Wheel running versus sedentary: female mouse biceps femoris at ZT4

Female mice had a running wheel for 8 weeks or were kept sedentary. Biceps femoris was collected at ZT4, during the rest phase. Voluntary running is an endurance stimulus that drives mitochondrial biogenesis in muscle.

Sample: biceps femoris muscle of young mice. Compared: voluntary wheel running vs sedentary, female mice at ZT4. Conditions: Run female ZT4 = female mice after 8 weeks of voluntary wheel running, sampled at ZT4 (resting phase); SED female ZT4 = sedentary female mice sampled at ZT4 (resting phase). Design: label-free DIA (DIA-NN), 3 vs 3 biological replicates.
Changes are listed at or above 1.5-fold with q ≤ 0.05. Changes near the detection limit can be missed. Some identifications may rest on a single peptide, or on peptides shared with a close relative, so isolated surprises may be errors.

Of 3983 proteins tested, 135 were higher and 43 lower in “Run female ZT4” than in “SED female ZT4”.

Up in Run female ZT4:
D-beta-hydroxybutyrate dehydrogenase, mitochondrial (Bdh1): 11×, 3/3 agree; Protein CEBPZOS (Cebpzos): 5×, 3/3 agree; Carbonic anhydrase 4 (Ca4): 3.1×, 3/3 agree; L-lactate dehydrogenase B chain (Ldhb): 3.1×, 3/3 agree; Transmembrane protein 65 (Tmem65): 3×, 3/3 agree; NAD-dependent protein deacetylase sirtuin-3 (Sirt3): 3×, 3/3 agree; Peroxisomal acyl-coenzyme A oxidase 1 (Acox1): 2.6×, 3/3 agree; Mitochondrial fission process protein 1 (Mtfp1): 2.6×, 3/3 agree; Myosin-2 (Myh2): 2.6×, 3/3 agree; Acetyl-coenzyme A synthetase 2-like, mitochondrial (Acss1): 2.6×, 3/3 agree; Succinate dehydrogenase [ubiquinone] cytochrome b small subunit, mitochondrial (Sdhd): 2.6×, 3/3 agree; Ephrin-B1 (Efnb1): 2.5×, 3/3 agree.
Serine hydrolase-like protein (Serhl): 2.5×, 3/3 agree; Myomesin-3 (Myom3): 2.4×, 3/3 agree; Cytochrome c oxidase subunit 2 (Mtco2): 2.3×, 3/3 agree; Histone H2A.J (H2aj): 2.3×, 3/3 agree; Isocitrate dehydrogenase [NADP], mitochondrial (Idh2): 2.3×, 3/3 agree; H-2 class I histocompatibility antigen, Q10 alpha chain (H2-Q10): 2.2×, 3/3 agree; Succinyl-CoA:3-ketoacid coenzyme A transferase 1, mitochondrial (Oxct1): 2.2×, 3/3 agree; Creatine kinase S-type, mitochondrial (Ckmt2): 2.2×, 3/3 agree; Glycosylphosphatidylinositol-anchored high density lipoprotein-binding protein 1 (Gpihbp1): 2.2×, 3/3 agree; Leiomodin-2 (Lmod2): 2.1×, 3/3 agree; Tyrosine--tRNA ligase, mitochondrial (Yars2): 2.1×, 3/3 agree; Dehydrogenase/reductase SDR family member 4 (Dhrs4): 2.1×, 3/3 agree.
Isochorismatase domain-containing protein 2B (Isoc2b): 2×, 3/3 agree; Methylmalonyl-CoA epimerase, mitochondrial (Mcee): 2×, 3/3 agree; Interferon-induced very large GTPase 1 (Gvin1): 2×, 3/3 agree; Metaxin-2 (Mtx2): 2×, 3/3 agree; TP53-regulated inhibitor of apoptosis 1 (Triap1): 2×, 3/3 agree; Cytochrome c oxidase subunit 7A1, mitochondrial (Cox7a1): 2×, 3/3 agree; Lipoyl amidotransferase LIPT1, mitochondrial (Lipt1): 2×, 3/3 agree; Protein FAM210A (Fam210a): 2×, 3/3 agree; Lactotransferrin (Ltf): 2×, 3/3 agree; Alpha-actinin-2 (Actn2): 2×, 3/3 agree; Smoothelin-like protein 1 (Smtnl1): 2×, 3/3 agree; Hydroxysteroid dehydrogenase-like protein 2 (Hsdl2): 2×, 3/3 agree.
Ubiquinol-cytochrome c reductase complex assembly factor 5 (Uqcc5): 2×, 3/3 agree; PGC-1 and ERR-induced regulator in muscle protein 1 (Perm1): 1.9×, 3/3 agree; Glutaredoxin-like protein C5orf63 homolog (Q9CWB7): 1.9×, 3/3 agree; 3-ketoacyl-CoA thiolase, mitochondrial (Acaa2): 1.9×, 3/3 agree; Lipoprotein lipase (Lpl): 1.9×, 3/3 agree; ATP synthase F(1) complex subunit epsilon, mitochondrial (Atp5f1e): 1.9×, 3/3 agree; Kynurenine--oxoglutarate transaminase 3 (Kyat3): 1.9×, 3/3 agree; A-kinase anchor protein 1, mitochondrial (Akap1): 1.9×, 3/3 agree; Fatty acid-binding protein, heart (Fabp3): 1.8×, 3/3 agree; Transcription termination factor 2, mitochondrial (Mterf2): 1.8×, 3/3 agree; Large ribosomal subunit protein uL13m (Mrpl13): 1.8×, 3/3 agree; Sorbin and SH3 domain containing 1 (Sorbs1): 1.8×, 3/3 agree.
Adenosine 5'-monophosphoramidase HINT2 (Hint2): 1.8×, 3/3 agree; Sodium/potassium-transporting ATPase subunit beta-1 (Atp1b1): 1.8×, 3/3 agree; H2-D1 protein (H2-D1): 1.8×, 3/3 agree; Myoglobin (Mb): 1.8×, 3/3 agree; Electron transfer flavoprotein-ubiquinone oxidoreductase, mitochondrial (Etfdh): 1.8×, 3/3 agree; Myosin-8 (Myh8): 1.8×, 3/3 agree; COX assembly mitochondrial protein 2 homolog (Cmc2): 1.8×, 3/3 agree; Peroxisomal coenzyme A diphosphatase NUDT7 (Nudt7): 1.8×, 3/3 agree; Septin 4 (Septin4): 1.8×, 3/3 agree; Solute carrier family 25 member 35 (Slc25a35): 1.8×, 3/3 agree; Protein MIX23 (Mix23): 1.8×, 3/3 agree; Large ribosomal subunit protein uL18m (Mrpl18): 1.8×, 3/3 agree.
Translocase of inner mitochondrial membrane 22 (Timm22): 1.8×, 3/3 agree; Cytochrome c oxidase subunit 3 (mt-Co3): 1.8×, 3/3 agree; Long-chain specific acyl-CoA dehydrogenase, mitochondrial (Acadl): 1.7×, 3/3 agree; Large ribosomal subunit protein mL44 (Mrpl44): 1.7×, 3/3 agree; Enoyl-CoA delta isomerase 1, mitochondrial (Eci1): 1.7×, 3/3 agree; NADH dehydrogenase [ubiquinone] 1 beta subcomplex subunit 11, mitochondrial (Ndufb11): 1.7×, 3/3 agree; NAD(P)H pyrophosphatase NUDT13, mitochondrial (Nudt13): 1.7×, 3/3 agree; MTOR-associated protein MEAK7 (Meak7): 1.7×, 3/3 agree; Myosin-1 (Myh1): 1.7×, 3/3 agree; Cell division cycle 5-like protein (Cdc5l): 1.7×, 3/3 agree; ATPase inhibitor, mitochondrial (Atp5if1): 1.7×, 3/3 agree; Atypical kinase COQ8A, mitochondrial (Coq8a): 1.7×, 3/3 agree.
PDZ and LIM domain protein 1 (Pdlim1): 1.7×, 3/3 agree; Cytochrome c oxidase subunit NDUFA4 (Ndufa4): 1.7×, 3/3 agree; Mitochondrial import inner membrane translocase subunit Tim10 (Timm10): 1.7×, 3/3 agree; Tricarboxylate transport protein, mitochondrial (Slc25a1): 1.7×, 3/3 agree; Acetyl-coenzyme A synthetase, cytoplasmic (Acss2): 1.7×, 3/3 agree; Fatty acid-binding protein 5 (Fabp5): 1.7×, 3/3 agree; ADP-ribosylhydrolase like 1 (Adprhl1): 1.7×, 3/3 agree; Large ribosomal subunit protein bL17m (Mrpl17): 1.7×, 3/3 agree; Cytochrome c oxidase subunit 5B, mitochondrial (Cox5b): 1.7×, 3/3 agree; Mitochondrial import inner membrane translocase subunit Tim13 (Timm13): 1.7×, 3/3 agree; NADH dehydrogenase [ubiquinone] 1 beta subcomplex subunit 6 (Ndufb6): 1.6×, 3/3 agree; AarF domain-containing protein kinase 1 (Adck1): 1.6×, 3/3 agree.
Catenin alpha-1 (Ctnna1): 1.6×, 3/3 agree; FAST kinase domain-containing protein 2, mitochondrial (Fastkd2): 1.6×, 3/3 agree; Electron transfer flavoprotein subunit beta (Etfb): 1.6×, 3/3 agree; NADH dehydrogenase [ubiquinone] 1 beta subcomplex subunit 10 (Ndufb10): 1.6×, 3/3 agree; NADPH:adrenodoxin oxidoreductase, mitochondrial (Fdxr): 1.6×, 3/3 agree; Electron transfer flavoprotein subunit alpha, mitochondrial (Etfa): 1.6×, 3/3 agree; Malonyl-CoA decarboxylase, mitochondrial (Mlycd): 1.6×, 3/3 agree; Oxidoreductase NAD-binding domain-containing protein 1 (Oxnad1): 1.6×, 3/3 agree; Xanthine dehydrogenase/oxidase (Xdh): 1.6×, 3/3 agree; Predicted gene, 56451 (Gm56451): 1.6×, 3/3 agree; NADH dehydrogenase [ubiquinone] 1 alpha subcomplex subunit 7 (Ndufa7): 1.6×, 3/3 agree; Large ribosomal subunit protein mL55 (Mrpl55): 1.6×, 3/3 agree.
Succinate-semialdehyde dehydrogenase, mitochondrial (Aldh5a1): 1.6×, 3/3 agree; Aldehyde dehydrogenase family 3 member A2 (Aldh3a2): 1.6×, 3/3 agree; Platelet endothelial cell adhesion molecule (Pecam1): 1.6×, 3/3 agree; Protein S100 (S100a1): 1.6×, 3/3 agree; Monocarboxylate transporter 1 (Slc16a1): 1.6×, 3/3 agree; Large ribosomal subunit protein bL19m (Mrpl19): 1.6×, 3/3 agree; Large ribosomal subunit protein mL53 (Mrpl53): 1.6×, 3/3 agree; Stress-70 protein, mitochondrial (Hspa9): 1.6×, 3/3 agree; Pyrroline-5-carboxylate reductase 3 (Pycr3): 1.6×, 3/3 agree; Peroxiredoxin-5, mitochondrial (Prdx5): 1.6×, 3/3 agree; Complement factor D (Cfd): 1.6×, 3/3 agree; Electron transfer flavoprotein regulatory factor 1 (Etfrf1): 1.6×, 3/3 agree.
NADH dehydrogenase [ubiquinone] 1 alpha subcomplex subunit 8 (Ndufa8): 1.6×, 3/3 agree; Non-homologous end-joining factor 1 (Nhej1): 1.6×, 3/3 agree; BolA-like protein 3 (Bola3): 1.6×, 3/3 agree; Iron-sulfur cluster assembly enzyme ISCU (Iscu): 1.5×, 3/3 agree; Inorganic pyrophosphatase 2, mitochondrial (Ppa2): 1.5×, 3/3 agree; NAD-dependent protein deacylase sirtuin-5, mitochondrial (Sirt5): 1.5×, 3/3 agree; LIM and cysteine-rich domains protein 1 (Lmcd1): 1.5×, 3/3 agree; Large ribosomal subunit protein uL4m (Mrpl4): 1.5×, 3/3 agree; Junction plakoglobin (Jup): 1.5×, 3/3 agree; Septin-9 (Septin9): 1.5×, 3/3 agree; Bifunctional epoxide hydrolase 2 (Ephx2): 1.5×, 3/3 agree; Dehydrogenase/reductase SDR family member 11 (Dhrs11): 1.5×, 3/3 agree.
Alpha-methylacyl-CoA racemase (Amacr): 1.5×, 3/3 agree; Cytochrome c oxidase subunit 2 (COX2): 1.5×, 3/3 agree; Large ribosomal subunit protein bL28m (Mrpl28): 1.5×, 3/3 agree; Alanine aminotransferase 1 (Gpt): 1.5×, 3/3 agree; Solute carrier family 25 member 3 (Slc25a3): 1.5×, 3/3 agree; [Pyruvate dehydrogenase (acetyl-transferring)] kinase isozyme 1, mitochondrial (Pdk1): 1.5×, 3/3 agree; Cytochrome c oxidase subunit 6B1 (Cox6b1): 1.5×, 3/3 agree; Translational activator of cytochrome c oxidase 1 (Taco1): 1.5×, 3/3 agree; Perilipin-3 (Plin3): 1.5×, 3/3 agree; Mitochondrial pyruvate carrier 2 (Mpc2): 1.5×, 3/3 agree; Cysteine desulfurase (Nfs1): 1.5×, 3/3 agree; NADH dehydrogenase [ubiquinone] 1 alpha subcomplex subunit 3 (Ndufa3): 1.5×, 3/3 agree.
Endothelial cell-selective adhesion molecule (Esam): 1.5×, 3/3 agree; Protein FAM162A (Fam162a): 1.5×, 3/3 agree; Serine protease HTRA2, mitochondrial (Htra2): 1.5×, 3/3 agree.

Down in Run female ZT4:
Myosin, heavy chain 15 (Myh15): 3×, 3/3 agree; Tenascin (Tnc): 2.9×, 2/2 agree; Small nuclear ribonucleoprotein-associated protein (Snrpn): 2.9×, 3/3 agree; Negative regulator of P-body association (Nbdy): 2.6×, 3/3 agree; Calcium load-activated calcium channel (Tmco1): 2.5×, 3/3 agree; Choline transporter-like protein 1 (Slc44a1): 2.5×, 2/2 agree; Ribosomal L1 domain-containing protein 1 (Rsl1d1): 2.3×, 3/3 agree; ATP-dependent RNA helicase DDX3X (Ddx3x): 2.1×, 3/3 agree; Fructose-1,6-bisphosphatase isozyme 2 (Fbp2): 2×, 3/3 agree; Cold-inducible RNA-binding protein (Cirbp): 2×, 3/3 agree; Fat storage-inducing transmembrane protein 1 (Fitm1): 2×, 3/3 agree; Translocon-associated protein subunit alpha (Ssr1): 1.9×, 3/3 agree; Sodium/potassium-transporting ATPase subunit beta-2 (Atp1b2): 1.9×, 3/3 agree; Signal transducer and activator of transcription 5A (Stat5a): 1.9×, 3/3 agree; Dual specificity tyrosine-phosphorylation-regulated kinase 1B (Dyrk1b): 1.8×, 3/3 agree; UDP-GalNAc:beta-1,3-N-acetylgalactosaminyltransferase 2 (B3galnt2): 1.8×, 3/3 agree; Myosin, light polypeptide 4 (Myl4): 1.8×, 3/3 agree; Surfeit locus protein 4 (Surf4): 1.7×, 3/3 agree; Tetraspanin-8 (Tspan8): 1.7×, 3/3 agree; Dolichyl-diphosphooligosaccharide--protein glycosyltransferase subunit MAGT1 (Magt1): 1.7×, 3/3 agree; Voltage-dependent calcium channel gamma-6 subunit (Cacng6): 1.7×, 3/3 agree; GTP-binding protein 1 (Gtpbp1): 1.6×, 3/3 agree; Troponin C, skeletal muscle (Tnnc2): 1.6×, 3/3 agree; Ras GTPase-activating protein 4 (Rasa4): 1.6×, 3/3 agree.
Small COPII coat GTPase SAR1B (Sar1b): 1.6×, 3/3 agree; Complement C4-B (C4b): 1.6×, 3/3 agree; Voltage-gated monoatomic cation channel TMEM109 (Tmem109): 1.6×, 3/3 agree; Prostamide/prostaglandin F synthase (Prxl2b): 1.6×, 3/3 agree; Ras-related protein Rab-2A (Rab2a): 1.6×, 3/3 agree; Glutathione S-transferase Mu 1 (Gstm1): 1.6×, 3/3 agree; Protein FAM98B (Fam98b): 1.6×, 3/3 agree; Elongin-B (Elob): 1.5×, 3/3 agree; Aspartate-beta-hydroxylase (Asph): 1.5×, 3/3 agree; Glutathione peroxidase (Gpx4): 1.5×, 3/3 agree; Myosin-binding protein H (Mybph): 1.5×, 3/3 agree; Sarcoplasmic/endoplasmic reticulum calcium ATPase 1 (Atp2a1): 1.5×, 3/3 agree; Very-long-chain (3R)-3-hydroxyacyl-CoA dehydratase (Hacd1): 1.5×, 3/3 agree; Proteasome subunit beta type-3 (Psmb3): 1.5×, 3/3 agree; Protein kinase C and casein kinase II substrate protein 3 (Pacsin3): 1.5×, 3/3 agree; CUGBP, Elav-like family member 2 (Celf2): 1.5×, 3/3 agree; Phosphorylase b kinase gamma catalytic chain, skeletal muscle/heart isoform (Phkg1): 1.5×, 3/3 agree; Mammalian ependymin-related protein 1 (Epdr1): 1.5×, 3/3 agree; DDB1 and CUL4 associated factor 6 (Dcaf6): 1.5×, 3/3 agree.

Bdh1 shows the largest rise, followed by mitochondrial proteins such as Sirt3, Idh2, Acss1, Sdhd and Mtco2, and by the capillary proteins Ca4 and Gpihbp1. Among the proteins that fall are some fast-fibre markers (Tnnc2, Atp2a1, Phkg1), consistent with a shift toward oxidative fibres.